Neurospora crassa NCU00057, Ubiquinol cytochrome-c reductase assembly protein Cbp3

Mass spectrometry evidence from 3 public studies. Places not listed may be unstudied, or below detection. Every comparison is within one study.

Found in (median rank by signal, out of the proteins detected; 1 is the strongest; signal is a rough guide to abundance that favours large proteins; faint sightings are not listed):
- conidia: no. 1300 of 3600 (1 study)
- cultured cells: no. 1500 of 3200 (2 studies, 1300 to 1800)
- mycelium: no. 1900 of 3600 (1 study)